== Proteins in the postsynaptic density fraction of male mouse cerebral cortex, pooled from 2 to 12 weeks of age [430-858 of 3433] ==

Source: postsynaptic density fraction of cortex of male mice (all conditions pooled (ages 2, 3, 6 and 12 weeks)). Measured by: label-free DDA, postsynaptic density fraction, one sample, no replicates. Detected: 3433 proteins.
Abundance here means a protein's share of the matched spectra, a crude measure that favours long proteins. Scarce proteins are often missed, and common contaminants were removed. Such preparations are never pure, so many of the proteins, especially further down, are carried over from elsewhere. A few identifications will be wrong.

430. 8118086 (formin-2) — 0.054%
431. 7710062 (MAGUK p55 subfamily member 2) — 0.054%
432. 148684042 (mCG8461, isoform CRA_c) — 0.054%
433. 197333687 (versican core protein isoform 3 precursor) — 0.054%
434. 47117166 (NADH dehydrogenase) — 0.054%
435. 11528490 (protein flightless-1 homolog isoform 1) — 0.054%
436. 568969751 (girdin isoform X6) — 0.054%
437. 568975110 (heterogeneous nuclear ribonucleoprotein H isoform X1) — 0.054%
438. 6671565 (AP-3 complex subunit delta-1) — 0.054%
439. 148681252 — 0.054%
440. 83816899 (diacylglycerol kinase beta) — 0.054%
441. 19527256 (ATP-dependent RNA helicase DDX1) — 0.054%
442. 7330691 — 0.054%
443. 1039728814 (pleckstrin homology domain-containing family A member 6 isoform X4) — 0.054%
444. 26353026 (unnamed protein product) — 0.054%
445. 161086990 (leucine zipper putative tumor suppressor 3 isoform a) — 0.054%
446. 148671850 (mCG13557, isoform CRA_c) — 0.053%
447. 27532946 (guanine nucleotide-binding protein G(z) subunit alpha) — 0.053%
448. 14318722 (ATPase, H+ transporting, lysosomal V1 subunit H) — 0.053%
449. 7304989 (C-terminal-binding protein 1 isoform 3) — 0.053%
450. 38571759 (Ribosomal protein L6) — 0.053%
451. 19527028 (vigilin) — 0.053%
452. 120953219 (protein SOGA3 precursor) — 0.053%
453. 157909797 (mitochondrial import receptor subunit TOM40 homolog) — 0.052%
454. 148694590 (mCG16769, isoform CRA_c, partial) — 0.052%
455. 59895963 (6-phosphofructokinase isozyme C) — 0.052%
456. 10946574 (creatine kinase B-type) — 0.052%
457. 755504641 (rap guanine nucleotide exchange factor 2 isoform X1) — 0.052%
458. 568929156 (neurochondrin isoform X1) — 0.052%
459. 58037475 (protein FAM81A) — 0.052%
460. 13195624 (NADH dehydrogenase [ubiquinone] 1 alpha subcomplex subunit 10, mitochondrial precursor) — 0.052%
461. 148689213 — 0.052%
462. 293597553 (septin-6 isoform 1) — 0.051%
463. 124486630 (signal-induced proliferation-associated 1-like protein 3) — 0.051%
464. 254553321 (40S ribosomal protein S3a) — 0.051%
465. 16716343 (cytochrome c oxidase subunit 6C) — 0.051%
466. 266458391 — 0.051%
467. 28972738 (mKIAA1400 protein) — 0.051%
468. 568973887 (teneurin-2 isoform X1) — 0.051%
469. 409264628 (epidermal growth factor receptor kinase substrate 8 isoform 2) — 0.051%
470. 755531275 (dedicator of cytokinesis protein 3 isoform X1) — 0.051%
471. 18700024 (isocitrate dehydrogenase) — 0.051%
472. 13385006 (cytochrome c1, heme protein, mitochondrial) — 0.051%
473. 21703842 (tRNA-splicing ligase RtcB homolog) — 0.051%
474. 159110562 (intercellular adhesion molecule 5 precursor) — 0.051%
475. 54291704 (phosphofurin acidic cluster sorting protein 1) — 0.051%
476. 26324898 (unnamed protein product) — 0.05%
477. 148693981 (sema domain, immunoglobulin domain (Ig), and GPI membrane anchor, (semaphorin) 7A) — 0.05%
478. 148677080 (DEAH (Asp-Glu-Ala-His) box polypeptide 30) — 0.05%
479. 126517469 (methyl-CpG-binding protein 2 isoform 1) — 0.05%
480. 24233554 (excitatory amino acid transporter 1) — 0.05%
481. 13385168 (cytochrome b-c1 complex subunit Rieske, mitochondrial) — 0.05%
482. 31982332 (glutamine synthetase) — 0.05%
483. 13507666 (serine beta-lactamase-like protein LACTB, mitochondrial precursor) — 0.05%
484. 6679439 (peptidyl-prolyl cis-trans isomerase A) — 0.05%
485. 6678768 (myristoylated alanine-rich C-kinase substrate) — 0.05%
486. 74139622 (unnamed protein product) — 0.05%
487. 10442646 (Ran-binding protein 2) — 0.05%
488. 283436176 (heterogeneous nuclear ribonucleoproteins C1/C2 isoform 2) — 0.05%
489. 6753322 (T-complex protein 1 subunit delta) — 0.05%
490. 83921574 (exocyst complex component 4) — 0.05%
491. 334688854 (sodium-driven chloride bicarbonate exchanger isoform 3) — 0.05%
492. 12746424 (dihydropyrimidinase-related protein 5) — 0.049%
493. 162138936 (hyaluronan and proteoglycan link protein 1 precursor) — 0.049%
494. 568959241 (neurotrimin isoform X2) — 0.049%
495. 6755100 (proliferation-associated protein 2G4) — 0.049%
496. 148706375 (mCG9061, isoform CRA_c, partial) — 0.049%
497. 6678467 (tubulin alpha-4A chain isoform 1) — 0.049%
498. 311772294 (Chain A, Crystal Structure Of Mouse Mitochondrial Aspartate Aminotransferase, A Newly Identified Kynurenine Aminotransferase-Iv) — 0.049%
499. 701462854 (phosphatase and actin regulator 1 isoform 4) — 0.049%
500. 6678303 (transcription factor A, mitochondrial precursor) — 0.048%
501. 7106331 (histone H2AX) — 0.048%
502. 6754508 (LIM and SH3 domain protein 1) — 0.048%
503. 568942582 (MICOS complex subunit Mic19 isoform X1) — 0.048%
504. 112363072 (actin-related protein 2/3 complex subunit 2) — 0.048%
505. 170014720 (D-beta-hydroxybutyrate dehydrogenase, mitochondrial precursor) — 0.048%
506. 126521835 (T-complex protein 1 subunit beta) — 0.048%
507. 755547528 (dedicator of cytokinesis protein 9 isoform X4) — 0.048%
508. 31982273 (peroxisomal multifunctional enzyme type 2) — 0.048%
509. 127798883 (Cytoplasmic FMR1 interacting protein 1) — 0.048%
510. 148690599 (protein kinase C and casein kinase substrate in neurons 1) — 0.048%
511. 755528617 (protein turtle homolog B isoform X6) — 0.048%
512. 28201978 (pyruvate dehydrogenase protein X component, mitochondrial) — 0.048%
513. 13905140 (Farsa protein) — 0.048%
514. 134031976 (leucine-rich PPR motif-containing protein, mitochondrial precursor) — 0.048%
515. 568914296 (formin-like protein 2 isoform X1) — 0.047%
516. 568961999 (muscular LMNA-interacting protein isoform X1) — 0.047%
517. 12836870 (unnamed protein product) — 0.047%
518. 32469489 (metabotropic glutamate receptor 3 precursor) — 0.047%
519. 148701432 — 0.047%
520. 254675178 (cAMP-dependent protein kinase type I-beta regulatory subunit) — 0.047%
521. 568907856 (A-kinase anchor protein SPHKAP isoform X1) — 0.046%
522. 187956529 (Spectrin alpha 1) — 0.046%
523. 31981945 (60S ribosomal protein L13a) — 0.046%
524. 18087805 (40S ribosomal protein S2) — 0.046%
525. 47271396 (protein GNAS isoform XLas) — 0.046%
526. 6680924 (cofilin-1) — 0.046%
527. 114842405 (TNF receptor-associated factor 3 isoform a) — 0.046%
528. 37360114 (mKIAA0829 protein) — 0.046%
529. 339895913 (AP-1 complex subunit beta-1 isoform 1) — 0.046%
530. 74188489 (unnamed protein product) — 0.046%
531. 568973001 (rho GTPase-activating protein 44 isoform X1) — 0.046%
532. 13195690 (ubiquitin-40S ribosomal protein S27a precursor) — 0.046%
533. 569009599 (dystrophin isoform X1) — 0.046%
534. 110625624 (T-complex protein 1 subunit alpha isoform 1) — 0.046%
535. 23943838 (tricarboxylate transport protein, mitochondrial) — 0.046%
536. 58372172 (homer protein homolog 2 isoform 1) — 0.046%
537. 31981400 (phenylalanine--tRNA ligase beta subunit) — 0.046%
538. 168823441 (calcium uniporter protein, mitochondrial precursor) — 0.045%
539. 126723336 (prohibitin-2) — 0.045%
540. 568960899 (neuroplastin isoform X2) — 0.045%
541. 1039779092 (serine/threonine-protein kinase BRSK1 isoform X1) — 0.045%
542. 37360034 (mKIAA0666 protein) — 0.045%
543. 6754586 (lymphocyte antigen 6H isoform a precursor) — 0.045%
544. 256773180 (rab11 family-interacting protein 2 isoform 1) — 0.045%
545. 56699438 (elongation factor 1-delta isoform a) — 0.045%
546. 568936964 (membrane-associated phosphatidylinositol transfer protein 2 isoform X1) — 0.045%
547. 568945015 (numb-like protein isoform X2) — 0.045%
548. 568916084 (neuronal proto-oncogene tyrosine-protein kinase Src isoform X1) — 0.044%
549. 148710162 (solute carrier family 8 (sodium/calcium exchanger), member 2, isoform CRA_a, partial) — 0.044%
550. 26341524 (unnamed protein product) — 0.044%
551. 54607098 (succinate dehydrogenase [ubiquinone] flavoprotein subunit, mitochondrial precursor) — 0.044%
552. 568979802 (neuronal cell adhesion molecule isoform X1) — 0.044%
553. 569003953 (myc box-dependent-interacting protein 1 isoform X1) — 0.044%
554. 14495241 (ARVCF isoform A1) — 0.044%
555. 6755252 (transcriptional activator protein Pur-beta) — 0.044%
556. 148672975 (Fyn proto-oncogene, isoform CRA_b) — 0.044%
557. 6755224 (twinfilin-2) — 0.044%
558. 13277927 (Ribosomal protein, large, P0) — 0.044%
559. 154091036 (sn1-specific diacylglycerol lipase alpha) — 0.044%
560. 221554491 (liprin-alpha-4) — 0.044%
561. 359807367 (pyruvate kinase PKM isoform M1) — 0.044%
562. 12832533 (unnamed protein product) — 0.044%
563. 148677808 (actin binding LIM protein family, member 3, isoform CRA_d) — 0.044%
564. 34328148 (DNA topoisomerase 2-beta) — 0.044%
565. 1039792219 (microtubule-associated protein 4 isoform X14) — 0.044%
566. 51492004 (tripartite motif-containing protein 46 isoform 2) — 0.044%
567. 38348466 (immunoglobulin superfamily member 21 precursor) — 0.044%
568. 21313536 (dihydrolipoyllysine-residue succinyltransferase component of 2-oxoglutarate dehydrogenase complex, mitochondrial) — 0.044%
569. 12963559 (V-type proton ATPase subunit G 2) — 0.044%
570. 87159826 (rho GTPase-activating protein 26) — 0.044%
571. 1039775244 (diacylglycerol kinase iota isoform X4) — 0.044%
572. 2625130 (heterogeneous nuclear ribonucleoprotein G) — 0.044%
573. 569008686 (probable ubiquitin carboxyl-terminal hydrolase FAF-X isoform X2) — 0.043%
574. 148698349 (arginine/proline rich coiled-coil 1, isoform CRA_b, partial) — 0.043%
575. 1709255 (Neurocan core protein) — 0.043%
576. 21312012 (NADH dehydrogenase [ubiquinone] 1 alpha subcomplex subunit 8) — 0.043%
577. 568910767 (serine/threonine-protein kinase MRCK alpha isoform X1) — 0.043%
578. 755493895 (septin-2 isoform X1) — 0.043%
579. 6679573 (transcriptional activator protein Pur-alpha) — 0.043%
580. 1039793790 (voltage-dependent calcium channel subunit alpha-2/delta-2 isoform X1) — 0.042%
581. 157951723 (SLIT-ROBO Rho GTPase-activating protein 2) — 0.042%
582. 13994195 (serine/threonine-protein phosphatase PP1-alpha catalytic subunit) — 0.042%
583. 568962910 (dnaJ homolog subfamily C member 13 isoform X1) — 0.042%
584. 41054806 (guanine nucleotide-binding protein G(i) subunit alpha-2) — 0.042%
585. 298493223 (transmembrane protein 132B precursor) — 0.042%
586. 54607016 (reticulon-3 isoform 1) — 0.042%
587. 28893409 (ectonucleotide pyrophosphatase/phosphodiesterase family member 6 precursor) — 0.042%
588. 124494256 (prolow-density lipoprotein receptor-related protein 1 precursor) — 0.042%
589. 568939281 (protein furry homolog isoform X1) — 0.042%
590. 357527369 (protein arginine N-methyltransferase 8) — 0.042%
591. 7710028 (glypican-1 precursor) — 0.042%
592. 70794816 (enolase 1B, retrotransposed) — 0.042%
593. 163954941 (fragile X mental retardation syndrome-related protein 1 isoform 1) — 0.042%
594. 20806109 (poly) — 0.041%
595. 6680297 (dnaJ homolog subfamily A member 1) — 0.04%
596. 6754632 (mitogen-activated protein kinase 1) — 0.04%
597. 37360124 (mKIAA0857 protein) — 0.04%
598. 568964817 (band 4.1-like protein 2 isoform X1) — 0.04%
599. 148708608 (drebrin-like, isoform CRA_b, partial) — 0.04%
600. 148709172 (AU RNA binding protein/enoyl-coenzyme A hydratase, isoform CRA_b, partial) — 0.04%
601. 6680027 (glutamate dehydrogenase 1, mitochondrial precursor) — 0.04%
602. 55153941 (Nucleophosmin 1) — 0.04%
603. 659066190 (glycerol kinase isoform 4) — 0.04%
604. 1039729330 (protein phosphatase 1 regulatory subunit 12B isoform X2) — 0.04%
605. 568922872 (neurobeachin isoform X1) — 0.04%
606. 269784743 (leucine zipper putative tumor suppressor 1) — 0.04%
607. 1037241542 (cytochrome c oxidase subunit II (mitochondrion)) — 0.04%
608. 28972079 (mKIAA0147 protein) — 0.04%
609. 755512491 (adhesion G protein-coupled receptor L3 isoform X1) — 0.04%
610. 13385090 (cytochrome c oxidase subunit 6B1) — 0.04%
611. 575501703 (amphiphysin isoform 2) — 0.04%
612. 6755995 (WD repeat-containing protein 1) — 0.04%
613. 1262300 (casein kinase II alpha subunit) — 0.04%
614. 89111939 (exocyst complex component 1 isoform 1) — 0.039%
615. 15929276 (Twinfilin, actin-binding protein, homolog 1 (Drosophila)) — 0.039%
616. 9507003 (polypyrimidine tract-binding protein 2 isoform 1) — 0.039%
617. 157909795 (pseudopodium-enriched atypical kinase 1) — 0.039%
618. 6573173 — 0.039%
619. 568941844 (IQ motif and SEC7 domain-containing protein 3 isoform X1) — 0.039%
620. 247269309 (N-acylneuraminate cytidylyltransferase) — 0.039%
621. 223461182 (Glutamyl-prolyl-tRNA synthetase) — 0.039%
622. 37360172 (mKIAA0982 protein) — 0.039%
623. 30794476 (cAMP-dependent protein kinase type I-alpha regulatory subunit) — 0.039%
624. 6671702 (T-complex protein 1 subunit epsilon) — 0.039%
625. 568910356 (dynamin-3 isoform X1) — 0.039%
626. 12840425 (unnamed protein product) — 0.039%
627. 148696944 (microtubule-associated protein 1S, isoform CRA_a, partial) — 0.039%
628. 568988117 (sacsin isoform X1) — 0.039%
629. 21313679 (ATP synthase subunit d, mitochondrial) — 0.039%
630. 186915029 (Rap1A-retro2) — 0.039%
631. 12963799 (V-type proton ATPase subunit D) — 0.039%
632. 15808998 (cat eye syndrome critical region protein 6 homolog) — 0.039%
633. 21312626 (IST1 homolog) — 0.039%
634. 148693240 (interleukin enhancer binding factor 3, isoform CRA_d, partial) — 0.039%
635. 148704520 (methylenetetrahydrofolate dehydrogenase (NADP+ dependent), methenyltetrahydrofolate cyclohydrolase, formyltetrahydrofolate synthase, isoform CRA_b, partial) — 0.039%
636. 26354755 (unnamed protein product) — 0.038%
637. 19526936 (lanC-like protein 2) — 0.038%
638. 29747959 (myelin oligodendrocyte glycoprotein, partial) — 0.038%
639. 28879001 (Elavl4 protein) — 0.038%
640. 12963633 (NADH dehydrogenase [ubiquinone] 1 alpha subcomplex subunit 13) — 0.038%
641. 148664825 (DnaJ (Hsp40) homolog, subfamily A, member 3, isoform CRA_a, partial) — 0.038%
642. 255003807 (calcium uptake protein 3, mitochondrial) — 0.038%
643. 15593237 (immunoglobulin superfamily receptor PGRL) — 0.038%
644. 54607084 (contactin-2 precursor) — 0.038%
645. 226246593 (actin-related protein 10) — 0.038%
646. 9790221 (actin-related protein 2/3 complex subunit 1A) — 0.038%
647. 113680271 (voltage-dependent L-type calcium channel subunit beta-3 isoform 1) — 0.038%
648. 1669535 — 0.038%
649. 568947213 (AP-3 complex subunit beta-2 isoform X1) — 0.038%
650. 29789104 (beta-soluble NSF attachment protein) — 0.038%
651. 13173473 (major prion protein precursor) — 0.038%
652. 568912114 (CUGBP Elav-like family member 2 isoform X2) — 0.038%
653. 148690438 (mitogen-activated protein kinase 8 interacting protein 3, isoform CRA_b, partial) — 0.038%
654. 1039759174 (potassium voltage-gated channel subfamily KQT member 2 isoform X1) — 0.038%
655. 568924022 (serine/threonine-protein kinase DCLK2 isoform X1) — 0.037%
656. 20514282 — 0.037%
657. 3342500 (protein phosphatase type 2A catalytic subunit alpha isoform) — 0.037%
658. 6677905 (Golgi apparatus protein 1 precursor) — 0.037%
659. 122939198 (clathrin light chain A isoform c) — 0.037%
660. 112181182 (cytochrome c oxidase subunit 5A, mitochondrial precursor) — 0.037%
661. 12836486 (unnamed protein product) — 0.037%
662. 569000463 (striatin isoform X1) — 0.037%
663. 311893374 (cytoplasmic dynein 1 intermediate chain 2 isoform 1) — 0.037%
664. 21362303 (synaptosomal-associated protein 47) — 0.037%
665. 23957686 (neuronal membrane glycoprotein M6-a isoform 1) — 0.037%
666. 6753294 (catenin alpha-1) — 0.037%
667. 110835723 (pre-mRNA-splicing factor ATP-dependent RNA helicase DHX15 isoform 2) — 0.037%
668. 568953825 (ankyrin-1 isoform X2) — 0.037%
669. 568996377 (dynamin-1-like protein isoform X2) — 0.037%
670. 148696938 (mCG14783, isoform CRA_a, partial) — 0.037%
671. 21312950 (NADH dehydrogenase [ubiquinone] iron-sulfur protein 7, mitochondrial precursor) — 0.037%
672. 41152517 (core histone macro-H2A.1 isoform 1) — 0.037%
673. 26330019 (unnamed protein product) — 0.037%
674. 13385942 (citrate synthase, mitochondrial precursor) — 0.037%
675. 225543409 (paraspeckle component 1) — 0.036%
676. 568982110 (E3 ubiquitin-protein ligase HECW1 isoform X1) — 0.036%
677. 14389431 (stress-induced-phosphoprotein 1) — 0.036%
678. 568991691 (ATP-dependent 6-phosphofructokinase, muscle type isoform X1) — 0.036%
679. 568995942 (glycogen synthase kinase-3 beta isoform X1) — 0.036%
680. 2723282 — 0.036%
681. 388327124 (Chain A, Crystal Structure Of Geranylgeranylated Rhoa In Complex With Rhogdi In Its Active Gppnhp-Bound Form) — 0.036%
682. 197927164 (leucine-rich repeat transmembrane neuronal protein 4 isoform 3 precursor) — 0.036%
683. 62948125 (Chaperonin containing Tcp1, subunit 6a (zeta)) — 0.036%
684. 228480241 (metaxin-2) — 0.036%
685. 1039727784 (leucine-rich repeat flightless-interacting protein 1 isoform X38) — 0.036%
686. 31982757 (ras GTPase-activating protein-binding protein 2 isoform a) — 0.036%
687. 14318642 (ATP-binding cassette, sub-family D (ALD), member 3) — 0.036%
688. 34328113 (ephrin type-A receptor 4 precursor) — 0.036%
689. 21644575 (leucine-rich repeat LGI family member 3 precursor) — 0.036%
690. 755493453 (dedicator of cytokinesis protein 10 isoform X10) — 0.036%
691. 58219050 (OCIA domain-containing protein 2 isoform 1) — 0.036%
692. 27369613 (nuclease EXOG, mitochondrial isoform 2 precursor) — 0.036%
693. 270483722 (uncharacterized protein KIAA1107 isoform 1) — 0.036%
694. 167900466 (formin-binding protein 1-like isoform 1) — 0.035%
695. 148695758 (GPI-anchored membrane protein 1, isoform CRA_a, partial) — 0.035%
696. 74182280 (unnamed protein product) — 0.035%
697. 190359883 (Membrane-associated guanylate kinase, WW and PDZ domain-containing protein 3) — 0.035%
698. 568907061 (ras-associated and pleckstrin homology domains-containing protein 1 isoform X1) — 0.035%
699. 13430890 (histone H1.4) — 0.035%
700. 124486670 (mitochondrial glutamate carrier 2) — 0.035%
701. 568978638 (alpha-actinin-1 isoform X6) — 0.035%
702. 148681362 — 0.035%
703. 1004126094 (FERM and PDZ domain-containing protein 3 isoform 1) — 0.035%
704. 31560792 (endophilin-A1) — 0.035%
705. 568935761 (uncharacterized protein KIAA1211 isoform X3) — 0.035%
706. 226874869 (oligodendrocyte-myelin glycoprotein precursor) — 0.035%
707. 148677255 (WD repeat domain 48, isoform CRA_d) — 0.035%
708. 16418469 (striatin-3 isoform 1) — 0.035%
709. 30425288 (protein ELFN1 precursor) — 0.035%
710. 50510319 (mKIAA0002 protein) — 0.035%
711. 112807186 (eIF-2-alpha kinase activator GCN1) — 0.034%
712. 31088914 (ankyrin repeat and sterile alpha motif domain-containing protein 1B isoform 2) — 0.034%
713. 255958156 (cAMP-dependent protein kinase catalytic subunit beta isoform 4) — 0.034%
714. 1039733028 (neuron navigator 3 isoform X5) — 0.034%
715. 6755004 (apoptosis-inducing factor 1, mitochondrial isoform 1 precursor) — 0.034%
716. 52345394 (actin-related protein 3B isoform 1) — 0.034%
717. 1903416 (translation repressor NAT1) — 0.034%
718. 123701966 (BTB/POZ domain-containing protein KCTD12) — 0.034%
719. 28174920 (Rpl17 protein, partial) — 0.034%
720. 568978508 (tetratricopeptide repeat protein 7B isoform X1) — 0.034%
721. 41281679 (guanine nucleotide-binding protein subunit beta-5 isoform 2) — 0.034%
722. 20149756 (eukaryotic initiation factor 4A-III) — 0.034%
723. 568950145 (phosphatidylinositol-binding clathrin assembly protein isoform X1) — 0.033%
724. 62990174 (protein phosphatase 1 regulatory subunit 29 precursor) — 0.033%
725. 148682887 (mCG16669, isoform CRA_e, partial) — 0.033%
726. 148674381 (ganglioside-induced differentiation-associated protein 1-like 1, partial) — 0.033%
727. 568910696 (protein PRRC2C isoform X1) — 0.033%
728. 124487401 (serine/threonine-protein kinase LMTK2 precursor) — 0.033%
729. 148676983 (mCG123390, isoform CRA_d, partial) — 0.033%
730. 58037109 (NADH dehydrogenase [ubiquinone] 1 beta subcomplex subunit 10) — 0.033%
731. 160333553 (60S ribosomal protein L12) — 0.033%
732. 60460877 (metabotropic glutamate receptor 7 precursor) — 0.033%
733. 568906339 (disintegrin and metalloproteinase domain-containing protein 23 isoform X1) — 0.033%
734. 124487457 (MAP7 domain-containing protein 2 isoform 1) — 0.033%
735. 49457861 (E3 ubiquitin-protein ligase HECW2 isoform 1) — 0.033%
736. 54607114 (protein LAP2 isoform 1) — 0.033%
737. 1039790810 (proline-rich protein 36 isoform X1) — 0.033%
738. 11528518 (synaptic vesicle glycoprotein 2A) — 0.033%
739. 30794164 (clathrin light chain B) — 0.033%
740. 126723102 (protein EFR3 homolog B) — 0.033%
741. 18266680 (succinyl-CoA:3-ketoacid coenzyme A transferase 1, mitochondrial precursor) — 0.033%
742. 755524532 (rho guanine nucleotide exchange factor 7 isoform X1) — 0.033%
743. 37359882 (mKIAA0282 protein) — 0.033%
744. 30519995 (sideroflexin-5) — 0.033%
745. 33859724 (heterogeneous nuclear ribonucleoprotein R isoform a) — 0.033%
746. 148690869 (solute carrier family 17 (sodium-dependent inorganic phosphate cotransporter), member 7) — 0.033%
747. 50510903 (mKIAA1366 protein) — 0.033%
748. 21553113 (wiskott-Aldrich syndrome protein family member 3) — 0.033%
749. 40068493 (probable ATP-dependent RNA helicase DDX17 isoform 1) — 0.033%
750. 6754186 (beta-hexosaminidase subunit beta precursor) — 0.033%
751. 568940748 (membrane-associated guanylate kinase, WW and PDZ domain-containing protein 1 isoform X1) — 0.033%
752. 148698452 (CAP, adenylate cyclase-associated protein 1 (yeast), isoform CRA_b, partial) — 0.033%
753. 755504779 (tripartite motif-containing protein 2 isoform X6) — 0.033%
754. 12840700 (unnamed protein product) — 0.033%
755. 1039761030 (U5 small nuclear ribonucleoprotein 200 kDa helicase isoform X1) — 0.033%
756. 84662783 (GDNF family receptor alpha-2 isoform 1 precursor) — 0.033%
757. 568909575 (calmodulin-regulated spectrin-associated protein 2 isoform X1) — 0.032%
758. 121949765 (lamina-associated polypeptide 2 isoform epsilon) — 0.032%
759. 755544831 (serine/threonine-protein kinase WNK2 isoform X1) — 0.032%
760. 1040205132 (Chain B, Complex Structure Of The Gap Domain Of Mgcracgap And Cdc42) — 0.032%
761. 568972092 (neurofibromin isoform X1) — 0.032%
762. 1039767264 (PHD finger protein 24 isoform X2) — 0.032%
763. 3493587 (cytoplasmic dynein intermediate chain 1A) — 0.032%
764. 387496 (tumor metastatic process-associated protein NM23, partial) — 0.032%
765. 39930509 (microtubule-associated protein RP/EB family member 3 isoform 1) — 0.032%
766. 86476054 (neurosecretory protein VGF precursor) — 0.032%
767. 255079 (calmodulin-dependent protein phosphatase regulatory subunit beta 1 isoform) — 0.032%
768. 71774133 (peptidyl-prolyl cis-trans isomerase B precursor) — 0.032%
769. 49258190 (NCK-interacting protein with SH3 domain) — 0.032%
770. 226958349 (triosephosphate isomerase) — 0.032%
771. 21312564 (calponin-3) — 0.032%
772. 12846287 (unnamed protein product) — 0.032%
773. 37360028 (mKIAA0655 protein) — 0.032%
774. 6753964 (ganglioside-induced differentiation-associated protein 1) — 0.031%
775. 19882201 (26S proteasome non-ATPase regulatory subunit 2) — 0.031%
776. 115583687 (pre-mRNA-processing-splicing factor 8) — 0.031%
777. 22550094 (cAMP-dependent protein kinase type II-alpha regulatory subunit) — 0.031%
778. 11191800 (Cysteinyl-tRNA-synthetase) — 0.031%
779. 6680083 (growth factor receptor-bound protein 2) — 0.031%
780. 110625761 (AFG3-like protein 2) — 0.031%
781. 114704212 (ROCK2 splice variant) — 0.031%
782. 281183137 (sterile alpha and TIR motif-containing protein 1 isoform 1) — 0.031%
783. 6671678 (carbonic anhydrase 4 precursor) — 0.031%
784. 29789148 (NADH dehydrogenase [ubiquinone] 1 beta subcomplex subunit 9) — 0.031%
785. 148679159 (guanine nucleotide binding protein, alpha o, isoform CRA_a, partial) — 0.031%
786. 568974579 (protein shisa-6 homolog isoform X1) — 0.031%
787. 6753738 (eukaryotic translation initiation factor 2 subunit 3, X-linked) — 0.031%
788. 193502 (G alpha q subunit) — 0.031%
789. 6754020 (guanine nucleotide-binding protein G(I)/G(S)/G(O) subunit gamma-2 precursor) — 0.031%
790. 6679907 (gamma-aminobutyric acid receptor subunit beta-1 precursor) — 0.031%
791. 568985440 (calcium-dependent secretion activator 1 isoform X1) — 0.031%
792. 568917014 (double zinc ribbon and ankyrin repeat-containing protein 1 isoform X1) — 0.031%
793. 24586721 (eukaryotic translation elongation factor 1 beta 2, partial) — 0.031%
794. 148668546 — 0.031%
795. 51036613 (fragile X mental retardation protein 1 homolog isoform 1) — 0.031%
796. 218505739 (alpha-tubulin N-acetyltransferase 1 isoform 1) — 0.03%
797. 6681273 (elongation factor 1-alpha 2) — 0.03%
798. 148677819 (casein kinase 1, alpha 1, isoform CRA_d, partial) — 0.03%
799. 568945451 (MAP/microtubule affinity-regulating kinase 4 isoform X1) — 0.03%
800. 148703035 (claudin 11, partial) — 0.03%
801. 58037205 (BAG family molecular chaperone regulator 5) — 0.03%
802. 31982091 (mitochondrial import receptor subunit TOM22 homolog) — 0.03%
803. 568967519 (cyclin-dependent kinase 17 isoform X2) — 0.03%
804. 371472037 (plasma membrane Ca++ transporting ATPase 4 variant x/a) — 0.03%
805. 31981106 (mannosyl-oligosaccharide glucosidase) — 0.03%
806. 74209147 (unnamed protein product) — 0.03%
807. 18043549 (Heterochromatin protein 1, binding protein 3) — 0.03%
808. 20532015 (Voltage-dependent calcium channel gamma-8 subunit) — 0.03%
809. 74196946 (unnamed protein product) — 0.03%
810. 12846314 (unnamed protein product) — 0.03%
811. 1039738320 (BTB/POZ domain-containing protein 17 isoform X1) — 0.03%
812. 148698057 (RIKEN cDNA 2410166I05, isoform CRA_a) — 0.03%
813. 148707626 (cysteine and glycine-rich protein 1, isoform CRA_a, partial) — 0.03%
814. 15214281 (Splicing factor 3B subunit 1) — 0.03%
815. 112734855 (DNA topoisomerase 1) — 0.03%
816. 568975090 (rho GTPase-activating protein 23 isoform X4) — 0.03%
817. 255759902 (amine oxidase [flavin-containing] A) — 0.03%
818. 755544305 (exocyst complex component 2 isoform X1) — 0.03%
819. 12963571 (NADH dehydrogenase [ubiquinone] 1 alpha subcomplex subunit 7) — 0.03%
820. 33563266 (cytochrome c oxidase subunit NDUFA4) — 0.03%
821. 33186863 (60S ribosomal protein L13) — 0.03%
822. 568987032 (serine/threonine-protein phosphatase 2B catalytic subunit beta isoform isoform X1) — 0.03%
823. 568968343 (SWI/SNF complex subunit SMARCC2 isoform X1) — 0.03%
824. 13324686 (mitochondrial import receptor subunit TOM20 homolog) — 0.03%
825. 404501474 (coronin-2A isoform 1) — 0.03%
826. 39104624 (mKIAA0589 protein) — 0.03%
827. 126723307 (constitutive coactivator of PPAR-gamma-like protein 2) — 0.03%
828. 26325880 (unnamed protein product) — 0.029%
829. 12849613 (unnamed protein product) — 0.029%
830. 148696832 (hyaluronan and proteoglycan link protein 4, partial) — 0.029%
831. 26336362 (unnamed protein product) — 0.029%
832. 568937366 (CAP-Gly domain-containing linker protein 1 isoform X1) — 0.029%
833. 148679269 (dynein, cytoplasmic 1 light intermediate chain 2, isoform CRA_a, partial) — 0.029%
834. 125628634 (microtubule-associated serine/threonine-protein kinase 1) — 0.029%
835. 568949484 (calpain-5 isoform X1) — 0.029%
836. 46250738 (core histone macro-H2A.2) — 0.029%
837. 13385872 (interleukin enhancer-binding factor 2) — 0.029%
838. 327365334 (neurexin-2-beta isoform 1 precursor) — 0.029%
839. 569004429 (protein spire homolog 1 isoform X6) — 0.029%
840. 247269408 (exocyst complex component 7 isoform 1) — 0.029%
841. 74226821 (unnamed protein product) — 0.029%
842. 31543974 (14-3-3 protein beta/alpha) — 0.029%
843. 148693657 (DEAD (Asp-Glu-Ala-Asp) box polypeptide 6, isoform CRA_a, partial) — 0.029%
844. 61888832 (adenylate cyclase type 1) — 0.029%
845. 74185161 (unnamed protein product) — 0.029%
846. 148703191 (heat shock protein 4 like, isoform CRA_c, partial) — 0.029%
847. 4633515 (ALG-2 interacting protein AIP1) — 0.029%
848. 46195430 (NADH dehydrogenase [ubiquinone] iron-sulfur protein 8, mitochondrial) — 0.029%
849. 150010574 (sodium channel protein type 2 subunit alpha) — 0.029%
850. 26325850 (unnamed protein product) — 0.029%
851. 148693873 (isocitrate dehydrogenase 3 (NAD+) alpha, isoform CRA_c, partial) — 0.029%
852. 9055166 (activity-regulated cytoskeleton-associated protein) — 0.029%
853. 148675659 (cold shock domain containing E1, RNA binding, isoform CRA_b, partial) — 0.029%
854. 27753993 (leucine-rich repeat transmembrane neuronal protein 1 precursor) — 0.029%
855. 112293264 (protein disulfide-isomerase A3 precursor) — 0.029%
856. 568971594 (gamma-aminobutyric acid receptor subunit alpha-1 isoform X1) — 0.029%
857. 568907818 (mitochondrial fission factor isoform X1) — 0.028%
858. 152031637 (Inner nuclear membrane protein Man1) — 0.028%